Oryza sativa SG12 Large ribosomal subunit protein uL16y

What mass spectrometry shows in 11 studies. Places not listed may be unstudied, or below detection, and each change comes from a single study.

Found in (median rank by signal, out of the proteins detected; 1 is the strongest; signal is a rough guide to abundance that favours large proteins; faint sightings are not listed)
  cultured cells | no. 70 of 1900 (1 study)
  seed | no. 240 of 6000 (1 study)
  leaf (Oryza sativa with Magnaporthe oryzae) | no. 180 of 2300 (1 study)
  shoot (Oryza sativa with Rhizoctonia solani) | no. 330 of 4300 (1 study)
  shoot | no. 350 of 4300 (1 study)
  leaf | no. 780 of 6200 (7 studies, 240 to 3300)
  seedling | no. 680 of 4200 (1 study)
  anther | no. 1200 of 2000 (1 study)

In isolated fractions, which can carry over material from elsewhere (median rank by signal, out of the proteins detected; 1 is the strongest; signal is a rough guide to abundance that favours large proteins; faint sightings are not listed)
  shoot, extracellular vesicles | no. 160 of 3900 (1 study)
  shoot, extracellular vesicles (Oryza sativa with Rhizoctonia solani) | no. 240 of 3300 (1 study)

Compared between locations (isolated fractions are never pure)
  Oryza sativa | seed vs leaf | 1.7-fold higher (n=3)